# NADH

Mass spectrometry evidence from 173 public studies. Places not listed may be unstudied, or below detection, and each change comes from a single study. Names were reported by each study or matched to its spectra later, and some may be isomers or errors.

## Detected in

liver (Mus musculus)	20 studies
infected red blood cells (Plasmodium falciparum with Homo sapiens)	10 studies
heart (Mus musculus)	9 studies
kidney (Mus musculus)	8 studies
K562 cells (Homo sapiens)	5 studies
gastrocnemius muscle (Mus musculus)	5 studies
liver (Rattus norvegicus)	4 studies
MCF-7 cells (Homo sapiens)	3 studies
left ventricle (Homo sapiens)	3 studies
brain (Mus musculus)	3 studies
cultured cells (Saccharomyces cerevisiae)	3 studies
skeletal muscle (Bos taurus)	2 studies
larva (Danio rerio)	2 studies
cultured cells (Escherichia coli)	2 studies
MDA-MB-231 cells (Homo sapiens)	2 studies
SEM cells (Homo sapiens)	2 studies
lung fibroblasts (Mus musculus)	2 studies
quadriceps muscle (Mus musculus)	2 studies
brown adipose tissue (Mus musculus)	2 studies
bone marrow-derived macrophages (Mus musculus)	2 studies
CD8+ T cells (Mus musculus)	2 studies
retina (Mus musculus)	2 studies
small intestine (Mus musculus)	2 studies
frontal cortex (Mus musculus)	2 studies
cortex (Mus musculus)	2 studies
hippocampus (Mus musculus)	2 studies
L1 larva (Caenorhabditis elegans)	1 study
cultured cells (Cryptococcus neoformans)	1 study
embryo (Danio rerio)	1 study
liver (Danio rerio)	1 study
scalp (Homo sapiens)	1 study
glioma cells (Homo sapiens)	1 study
small airway epithelial cells (Homo sapiens)	1 study
small airway epithelial cells (Homo sapiens with Human metapneumovirus)	1 study
small airway epithelial cells (Homo sapiens with Human respiratory syncytial virus)	1 study
lung fibroblasts (Homo sapiens)	1 study
iPSC-derived neurons (Homo sapiens)	1 study
HepG2 cells (Homo sapiens)	1 study
HTR-8/SVneo cells (Homo sapiens)	1 study
fibroblasts (Homo sapiens)	1 study
OVCAR-8 cells (Homo sapiens)	1 study
NCI/ADR-RES cells (Homo sapiens)	1 study
8988T cells (Homo sapiens)	1 study
red blood cells (Homo sapiens)	1 study
CAR T cells (Homo sapiens)	1 study
HT-1080 cells (Homo sapiens)	1 study
HaCaT cells (Homo sapiens)	1 study
induced neurons (Homo sapiens)	1 study
HK-2 cells (Homo sapiens)	1 study
786-O cells (Homo sapiens)	1 study
786-M1A cells (Homo sapiens)	1 study
786-M2A cells (Homo sapiens)	1 study
HOG cells (Homo sapiens)	1 study
brain organoids (Homo sapiens)	1 study
midbrain organoids (Homo sapiens)	1 study
neutrophils (Homo sapiens)	1 study
UOK262 cells (Homo sapiens)	1 study
A549 cells (Homo sapiens)	1 study
A549 cells (Homo sapiens with Rickettsia parkeri)	1 study
prostate tumor xenograft (Homo sapiens with Mus musculus)	1 study
cerebrospinal fluid (Homo sapiens)	1 study
KURAMOCHI cells (Homo sapiens)	1 study
cortical organoids (Homo sapiens)	1 study
liver (Homo sapiens)	1 study
primary tumor (Homo sapiens)	1 study
metastatic tumor (Homo sapiens)	1 study
JHOC-5 cells (Homo sapiens)	1 study
BT-474 cells (Homo sapiens)	1 study
U2OS cells (Homo sapiens)	1 study
CAL-120 cells (Homo sapiens)	1 study
HCC1806 cells (Homo sapiens)	1 study
Hs 578T cells (Homo sapiens)	1 study
MDA-MB-468 cells (Homo sapiens)	1 study
SUM159PT cells (Homo sapiens)	1 study
pulmonary artery smooth muscle cells (Homo sapiens)	1 study
lymphoblastoid cells (Homo sapiens)	1 study
HEK293 cells (Homo sapiens)	1 study
articular chondrocytes (Homo sapiens)	1 study
lung tumor (Homo sapiens)	1 study
MIA PaCa-2 cells (Homo sapiens)	1 study
CAL-51 cells (Homo sapiens)	1 study
red blood cells (Homo sapiens with Babesia divergens)	1 study
MCF10A cells (Homo sapiens)	1 study
H1299 cells (Homo sapiens)	1 study
HEK293T cells (Homo sapiens)	1 study
A-498 cells (Homo sapiens)	1 study
UMRC-2 cells (Homo sapiens)	1 study
UMRC-6 cells (Homo sapiens)	1 study
clear cell renal cell carcinoma (Homo sapiens)	1 study
kidney (Homo sapiens)	1 study
pancreas (Homo sapiens)	1 study
right atrium (Homo sapiens)	1 study
right ventricle (Homo sapiens)	1 study
cerebral cortex (Homo sapiens)	1 study
cerebellum (Homo sapiens)	1 study
lymphoblastoid cell lines (Homo sapiens)	1 study
neural progenitor cells (Homo sapiens)	1 study
iPSC-derived forebrain neurons (Homo sapiens)	1 study
iPSC-derived forebrain excitatory neurons (Homo sapiens)	1 study
143B cells (Homo sapiens)	1 study
NALM-6 cells (Homo sapiens)	1 study
PC-3 cells (Homo sapiens)	1 study
SEM cells from CNS (Homo sapiens)	1 study
cecal contents (Mesocricetus auratus)	1 study
RAW264.7 cells (Mus musculus)	1 study
skeletal muscle (Mus musculus)	1 study
soft tissue sarcoma (Mus musculus)	1 study
intestinal organoids (Mus musculus)	1 study
blood plasma (Mus musculus)	1 study
podocytes (Mus musculus)	1 study
CD4+ T cells (Mus musculus)	1 study
stress erythroid progenitors (Mus musculus)	1 study
skeletal muscle (tibialis anterior) (Mus musculus)	1 study
skeletal muscle (upper arm) (Mus musculus)	1 study
4T1 cells (Mus musculus)	1 study
hematopoietic stem and progenitor cells (Mus musculus)	1 study
tumor-infiltrating neutrophils (Mus musculus)	1 study
intestinal epithelial cells (Mus musculus)	1 study
Fh1-/- cells (Mus musculus)	1 study
kidney epithelial cells (Mus musculus)	1 study
cerebral cortex (Mus musculus)	1 study
mesenchymal stem cells (Mus musculus)	1 study
cecal contents (Mus musculus)	1 study
choroid plexus (Mus musculus)	1 study
dorsal root ganglion (Mus musculus)	1 study
fetal brain (Mus musculus)	1 study
fetal heart (Mus musculus)	1 study
fetal liver (Mus musculus)	1 study
placenta (Mus musculus)	1 study
MEL cells (Mus musculus)	1 study
extraocular muscle (Mus musculus)	1 study
CAR-T cells (Mus musculus)	1 study
pancreas (Mus musculus)	1 study
thymus (Mus musculus)	1 study
tongue (Mus musculus)	1 study
articular chondrocytes (Mus musculus)	1 study
Pfa1 cells (Mus musculus)	1 study
extensor digitorum longus muscle (Mus musculus)	1 study
soleus muscle (Mus musculus)	1 study
lung tumor-derived cell lines (Mus musculus)	1 study
MPNST cell lines (Mus musculus)	1 study
3T3-L1 cells (Mus musculus)	1 study
astrocytes (Mus musculus)	1 study
small cell lung cancer cells (Mus musculus)	1 study
T cells (Mus musculus)	1 study
skeletal muscle (Oryctolagus cuniculus)	1 study
infected red blood cells (Plasmodium falciparum)	1 study
retina (Rattus norvegicus)	1 study
right ventricle (Rattus norvegicus)	1 study
gastrocnemius muscle (Rattus norvegicus)	1 study
heart (Rattus norvegicus)	1 study
white adipose tissue (Rattus norvegicus)	1 study
hippocampus (Rattus norvegicus)	1 study
kidney (Rattus norvegicus)	1 study
lung (Rattus norvegicus)	1 study
brown adipose tissue (Rattus norvegicus)	1 study
cultured cells (Salmonella enterica)	1 study
adult female worms (Schistosoma mansoni)	1 study
cultured cells (Staphylococcus aureus)	1 study
cultured cells (Streptococcus mutans)	1 study
cultured cells (Trypanosoma brucei brucei)	1 study
whole tadpole (Xenopus tropicalis)	1 study

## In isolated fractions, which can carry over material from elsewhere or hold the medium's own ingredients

BT-474 cells, culture medium (Homo sapiens)	1 study
heart interstitial fluid, interstitial fluid (Mus musculus)	1 study
kidney interstitial fluid, interstitial fluid (Mus musculus)	1 study
liver interstitial fluid, interstitial fluid (Mus musculus)	1 study
lung interstitial fluid, interstitial fluid (Mus musculus)	1 study
mesenchymal stem cells, cytosol (Mus musculus)	1 study
mesenchymal stem cells, mitochondria (Mus musculus)	1 study
reactor water, culture medium (microbial community)	1 study

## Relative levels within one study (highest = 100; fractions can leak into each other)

Mus musculus: kidney 100, heart 91, liver 82, lung 2
Homo sapiens: HK-2 cells 100, 786-M1A cells 71, 786-M2A cells 45, 786-O cells 20

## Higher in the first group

day 7 of differentiation vs day 0, control siRNA [mouse 3T3-L1 cells]: 2.6-fold (n=3)
dimethyl-α-KG vs none, Idh3b siRNA, day 7 of differentiation [mouse 3T3-L1 cells]: 2.9-fold (n=3)
LPS (3 h) vs untreated, wild type [mouse bone marrow-derived macrophages]: 2.9-fold (n=4)
LPS (6 h) vs untreated, wild type [mouse bone marrow-derived macrophages]: 2.2-fold (n=4)
LPS (12 h) vs untreated, wild type [mouse bone marrow-derived macrophages]: 1.5-fold (n=4)
LPS (12 h) vs untreated, AMPK knockout [mouse bone marrow-derived macrophages]: 1.9-fold (n=4)
LPS (24 h) vs untreated, AMPK knockout [mouse bone marrow-derived macrophages]: 1.7-fold (n=4)
0.05 µM rotenone vs untreated (24 h) [human BT-474 breast cancer cells]: 2.1-fold (n=3)
0.1 µM rotenone vs untreated (24 h) [human BT-474 breast cancer cells]: 2.1-fold (n=3)
1 µM rotenone vs untreated (24 h) [human BT-474 breast cancer cells]: 1.8-fold (n=3)
2 µM rotenone vs untreated (24 h) [human BT-474 breast cancer cells]: 2.8-fold (n=3); this study has 3 more such comparisons
5 µM Fasnall vs vehicle [human BT-474 breast cancer cells]: 3.3-fold (n=3)
10 µM Fasnall vs vehicle [human BT-474 breast cancer cells]: 2.8-fold (n=3)
20 µM Fasnall vs vehicle [human BT-474 breast cancer cells]: 3.3-fold (n=3)
40 µM Fasnall vs vehicle [human BT-474 breast cancer cells]: 1.8-fold (n=3)
5 uM Fasnall vs untreated [human BT-474 breast cancer cells (intracellular metabolites)]: 2-fold (n=3)
1 uM Fasnall vs untreated [human BT-474 breast cancer cells (intracellular metabolites)]: 3.3-fold (n=3)
GOT1 knockout vs wild type, in serine-replete medium [activated CD8+ T cells from mouse spleen and lymph nodes, cultured in vitro]: 3.9-fold (n=3)
GOT1 knockout vs wild type, in serine-free medium [activated CD8+ T cells from mouse spleen and lymph nodes, cultured in vitro]: 2.4-fold (n=3)
nos complement vs nos mutant [Staphylococcus aureus cells grown 4 h in tryptic soy broth without dextrose]: 3.5-fold (n=3)
20 mM phosphate vs low phosphate, both iron-replete, 6 h [Cryptococcus neoformans H99 cells grown in liquid culture]: 3.7-fold (n=4)
400 µM H2O2 (30 min) vs untreated [Salmonella enterica cells grown in MOPS-glucose minimal medium]: 2.1-fold (n=5)
PP2Cm conditional knockout vs control [L4-L5 dorsal root ganglia of adult mice injected with AAV9-Pirt]: 1.6-fold (n=6)
Fh1 knockout vs Fh1fl/fl, both with non-targeting siRNA [mouse Fh1-/- kidney-derived cell clones CL1 and CL19 vs mouse Fh1fl/fl kidney-derived cells]: 37-fold (n=5)
clock mutant knockout vs control [mouse fibroblast cells]: quantified only in clock mutant (n=4)
anoxia (0.1% O2) vs normoxia (21% O2) [human HCT-116 colorectal cancer cells, aqueous-phase metabolite extract]: 5.3-fold (n=10)
anoxia (0.1% O2) vs hypoxia (2% O2) [human HCT-116 colorectal cancer cells, aqueous-phase metabolite extract]: 2.3-fold (n=10)
DCVC (6 h) vs untreated [human HTR-8/SVneo trophoblast cells]: 2.2-fold (n=5)
P. falciparum-infected vs uninfected red blood cells, both untreated [magnetically purified Plasmodium falciparum 3D7 trophozoite-infected human red blood cells vs uninfected human red blood cells]: 5.8-fold (n=3, technical repeats)
tadalafil analogue compound 19 (10x IC50, 2.5 h) vs DMSO [magnet-purified Plasmodium falciparum 3D7-infected human red blood cells]: 2.2-fold (n=3, technical repeats)
Dars2 knockout vs control, both Dars2 fl/fl mice given tamoxifen [intestinal epithelial cells from the proximal small intestine of adult Dars2 fl/fl mice]: 24-fold (n=8)
100 nM folic acid for 8 days vs 2,000 nM folic acid [human K562 cells]: 2.9-fold (n=3)
Fh1 knockout vs Fh1 floxed, both with Cas9 only [Fh1 floxed mouse kidney epithelial cells expressing Cas9]: 3-fold (n=3)
RISP knockout vs heterozygous control [FACS-sorted microglia from 1-year-old Cx3cr1-creERT2 mice after tamoxifen]: 15-fold (n=6)
BCS vs vehicle [human NALM6 leukemia cells]: 1.9-fold (n=3)
BCS vs vehicle [human NALM6 leukemia cells]: 2-fold (n=3)
Babesia divergens infection vs uninfected [human A+ erythrocyte cultures (pellets)]: 11-fold (n=4)
SC144 vs vehicle, both in monocrotaline rats [right ventricular free wall of adult male rats]: 2.2-fold (n=10)
BCS vs vehicle [human SEM leukemia cells]: 1.9-fold (n=3)
SLC31A1 knockout vs control intergenic sgRNA, both expressing RFP [human SEM leukemia cells expressing RFP]: 1.9-fold (n=3)
50 uM BCS for 14 days vs vehicle, in RFP-expressing cells [human SEM leukemia cells expressing RFP]: 1.8-fold (n=3)
BCS vs vehicle [human SEM leukemia cells]: 2-fold (n=3)
SLC31A1 knockout vs control sgRNA, both vehicle [human SEM leukemia cells expressing Cas9 and an SLC31A1-targeting sgRNA vs human SEM leukemia cells expressing Cas9 and a control intergenic sgRNA]: 1.5-fold (n=3)
BCS vs vehicle [human SEM leukemia cells]: 2.3-fold (n=3)
BCS copper chelation (6-8 days) vs vehicle [human SEM B-cell acute lymphoblastic leukemia cells]: 2.1-fold (n=3)
cysteine-rich diet vs purified control diet [small intestine of adult mice]: 2.6-fold (n=7)
ASCL1-high neuroendocrine floaters vs ASCL1-low non-neuroendocrine stickers [small cell lung cancer cells derived from Rb1/Trp53 floxed (RP) mouse tumours]: 7.5-fold (n=10)

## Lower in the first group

Idh3b siRNA vs control siRNA, day 7 of differentiation [mouse 3T3-L1 cells]: 3.1-fold (n=3)
786-M2A ccRCC cells vs HK2 renal epithelial cells [human 786-M2A clear cell renal carcinoma metastatic cells cultured in Plasmax with 2.5% FBS vs human HK2 renal proximal tubule epithelial cells cultured in Plasmax with 2.5% FBS]: 1.7-fold (n=12)
786-O ccRCC cells vs HK2 renal epithelial cells [human 786-O clear cell renal carcinoma cells cultured in Plasmax with 2.5% FBS vs human HK2 renal proximal tubule epithelial cells cultured in Plasmax with 2.5% FBS]: 3.9-fold (n=12)
IL-1α plus S3QEL1.2 vs IL-1α alone [primary astrocytes cultured from cortex and hippocampus of postnatal wild-type mice]: 2.8-fold (n=4)
LPS priming and ATP stimulation vs untreated [bone marrow-derived macrophages from mice, cultured with L929-conditioned medium]: 890-fold (n=4)
PTEN, TP53, CDKN2A and CDKN2B knockout vs wild type, both 4 months old [human iPSC-derived brain organoids]: 2.4-fold (n=5)
5 uM TVB-2640 vs untreated [human BT-474 breast cancer cells]: 2.2-fold (n=3)
40 uM Fasnall plus 5 mM dimethylmalonate vs 40 uM Fasnall alone [human BT-474 breast cancer cells (intracellular metabolites)]: 2.3-fold (n=3)
serine-free vs serine-replete medium, in GOT1 knockout cells [activated CD8+ T cells from mouse spleen and lymph nodes, cultured in vitro]: 1.5-fold (n=3)
high-fat high-sucrose (western) diet vs chow diet [cecum of male C57BL/6J mice]: 3-fold (n=3)
nos mutant vs wild type [Staphylococcus aureus cells grown 4 h in tryptic soy broth without dextrose]: 2.4-fold (n=3)
nos SrrAB double mutant vs SrrAB mutant [Staphylococcus aureus cells grown 4 h in tryptic soy broth without dextrose]: 2.5-fold (n=3)
histone H3 H113N mutant vs wild type [Saccharomyces cerevisiae cells grown in synthetic complete medium]: 4.9-fold (n=5)
GSH1 deletion vs wild type [Saccharomyces cerevisiae cells grown in synthetic complete medium]: 3.1-fold (n=5)
15 h methionine removal vs 0 h (methionine-supplemented) [met6 knockout Saccharomyces cerevisiae CEN.PK cells]: 2.3-fold (n=3)
2 h after SAM withdrawal vs 0 h [SAM1 SAM2 double-knockout Saccharomyces cerevisiae cells (CEN.PK)]: 1.6-fold (n=3)
6 h after SAM withdrawal vs 0 h [SAM1 SAM2 double-knockout Saccharomyces cerevisiae cells (CEN.PK)]: 2.6-fold (n=3)
15 h after SAM withdrawal vs 0 h [SAM1 SAM2 double-knockout Saccharomyces cerevisiae cells (CEN.PK)]: 2.5-fold (n=3)
KPC tumor-bearing vs saline control, aged mice [gastrocnemius muscle of aged (78-week-old) male mice]: 13-fold (n=5)
KPC tumor-bearing vs saline control, young mice [gastrocnemius muscle of young (8-week-old) male mice]: 6.1-fold (n=5)
11 Gy irradiation vs no irradiation, both iron-infused [heart of adult mice]: 3.5-fold (n=5)
CHCHD10 S55L mutant vs wild type at 125 days [heart tissue of mice]: 4.5-fold (n=6)
CHCHD10 S55L mutant vs wild type at 225 days [heart tissue of mice]: 7.1-fold (n=5)
TCMDC-124553 (10x IC50, 2.5 h) vs no drug [purified 3D7 Plasmodium falciparum-infected human red blood cells]: 17-fold (n=3)
100 nM folic acid vs 2,000 nM folic acid (6 days) [human K562 cells cultured in RPMI]: 3.8-fold (n=4)
11 Gy irradiation vs no irradiation, both after saline infusion [liver of adult mice]: 2.7-fold (n=4)
iron dextran infusion vs saline infusion, without irradiation [liver of adult mice]: 1.7-fold (n=4)
GalNAc-siChREBP vs GalNAc-siCtrl [liver of male obese-prone CD Sprague Dawley rats fed a high-fat/high-sucrose diet]: 2-fold (n=4)
hypoxia vs normoxia [bone marrow mesenchymal stem cells from mouse, commercially obtained, cultured]: 2.7-fold (n=4)
hypoxia vs normoxia [mitochondrial fraction of mouse bone marrow mesenchymal stem cells, cultured]: quantified only in normoxia (n=4)
BCS plus copper chloride vs BCS alone [human MOLT16 leukemia cells]: 1.8-fold (n=3)
BCS plus copper chloride vs BCS alone [human NALM6 leukemia cells]: 2.7-fold (n=3)
Pgc1-alpha overexpression vs Tug1 knockdown alone [differentiated mouse podocyte cell line cells]: 4.3-fold (n=3)
BCS with CuCl2 rescue vs BCS alone [human SEM leukemia cells]: 1.8-fold (n=3)
AOX overexpression vs RFP, both treated with 50 uM BCS [human SEM leukemia cells overexpressing AOX vs human SEM leukemia cells expressing RFP]: 2-fold (n=3)
pyruvate and uridine vs vehicle, in control sgRNA cells [human SEM leukemia cells expressing Cas9 and a control intergenic sgRNA]: 1.6-fold (n=3)
pyruvate and uridine vs vehicle, in SLC31A1 knockout cells [human SEM leukemia cells expressing Cas9 and an SLC31A1-targeting sgRNA]: 1.8-fold (n=3)
LPL transgenic vs wild type, both on a high-fat diet [gastrocnemius muscle of adult rabbits fed a high-fat diet for 16 weeks]: 1.9-fold (n=9)
hMPV 24 h vs hMPV 0 h [human small airway epithelial cells in culture]: 2.8-fold (n=3)
SLC1A1 knockout vs non-targeting control guide [human UMRC-6 clear cell renal carcinoma cells expressing CRISPR guides]: 2.9-fold (n=3)
PLX4720 (8 µM, 24 h) vs DMSO [human WM88 melanoma cells (BRAF-mutated, PLX4720-sensitive)]: 4.9-fold (n=5)

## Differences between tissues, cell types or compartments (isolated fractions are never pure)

kidney vs liver [Mus musculus]: 2.9-fold lower (n=3)
liver vs kidney [Mus musculus]: 2-fold higher (n=3)
lung vs heart [Mus musculus]: 39-fold lower (n=7)